# Homo sapiens INSYN2B Protein INSYN2B [A6NMK8]

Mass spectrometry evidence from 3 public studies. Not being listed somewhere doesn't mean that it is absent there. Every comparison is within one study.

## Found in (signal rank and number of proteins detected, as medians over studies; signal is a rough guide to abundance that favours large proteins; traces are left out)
  embryonic stem cells	#5100 of 9000 (1 study)
  embryoid bodies	#5300 of 9000 (1 study)
  foreskin fibroblasts	#6200 of 9000 (1 study)

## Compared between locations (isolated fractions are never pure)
  foreskin fibroblasts vs HS980 embryonic stem cells, in Homo sapiens: 1.4× lower (n=3)

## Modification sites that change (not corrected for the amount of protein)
  S100 phosphorylation (A6NMK8): DYRK1B-SFB overexpression (doxycycline, 36 h) vs DYRK1B control line, in human RPE1 epithelial cells: 2.8× lower (n=2)
  S100 phosphorylation (A6NMK8): DYRK1A(WT)-SFB overexpression vs parental, in human RPE-1 retinal pigment epithelial cells: 2× lower (n=4)
  S100 phosphorylation (A6NMK8): kinase-dead DYRK1A(K188R)-SFB vs wild-type DYRK1A-SFB overexpression, in human RPE-1 retinal pigment epithelial cells: 2.4× higher (n=4)
  S102 phosphorylation (A6NMK8): DYRK1B-SFB overexpression (doxycycline, 36 h) vs DYRK1B control line, in human RPE1 epithelial cells: 1.5× lower (n=2)
  S17 phosphorylation (A6NMK8): DYRK1A(WT)-SFB overexpression vs parental, in human RPE-1 retinal pigment epithelial cells: 1.8× lower (n=4)
  S17 phosphorylation (A6NMK8): kinase-dead DYRK1A(K188R)-SFB vs wild-type DYRK1A-SFB overexpression, in human RPE-1 retinal pigment epithelial cells: 2× higher (n=4)
  S305 phosphorylation (A6NMK8): DYRK1B-SFB overexpression (doxycycline, 36 h) vs DYRK1B control line, in human RPE1 epithelial cells: 1.5× lower (n=2)
  S305 phosphorylation (A6NMK8): DYRK1A(WT)-SFB overexpression vs parental, in human RPE-1 retinal pigment epithelial cells: 3× lower (n=4)
  S305 phosphorylation (A6NMK8): kinase-dead DYRK1A(K188R)-SFB vs wild-type DYRK1A-SFB overexpression, in human RPE-1 retinal pigment epithelial cells: 3.2× higher (n=4)